## PA14_70170 – (S)-ureidoglycine aminohydrolase cupin domain-containing protein, Pseudomonas aeruginosa [A0A0H2ZJC7]

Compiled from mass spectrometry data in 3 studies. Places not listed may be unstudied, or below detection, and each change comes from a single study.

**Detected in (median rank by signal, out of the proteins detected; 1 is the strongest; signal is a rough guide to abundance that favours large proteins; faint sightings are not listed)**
- pellicle biofilm: #200 of 1800 (1 study)

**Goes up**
- 10 µM calprotectin vs untreated, in Pseudomonas aeruginosa PA14 cells grown in metal-replete chemically defined medium: 1.8× (n=5)

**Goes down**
- nutrient-replete growth vs 48 h nitrogen starvation, in Pseudomonas aeruginosa UCBPP-PA14 cells in MOPS minimal medium: 7.7× (n=4)